**CHLRE_09g392350v5 – RRM domain-containing protein, Chlamydomonas reinhardtii**

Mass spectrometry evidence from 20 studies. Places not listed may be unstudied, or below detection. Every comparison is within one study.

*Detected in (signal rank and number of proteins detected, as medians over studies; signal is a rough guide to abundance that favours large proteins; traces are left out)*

  cultured cells — no. 65 of 2300 (15 studies, middle half 36 to 150)

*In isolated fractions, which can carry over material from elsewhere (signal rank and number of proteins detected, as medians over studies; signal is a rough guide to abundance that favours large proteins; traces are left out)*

  cilia — no. 87 of 1100 (1 study)
  cultured cells, thylakoids — no. 160 of 2200 (1 study)
  cultured cells, membranes — no. 160 of 1800 (1 study)
  cultured cells, nucleus — no. 80 of 460 (1 study)
  cultured cells, thylakoid membranes — no. 290 of 1300 (1 study)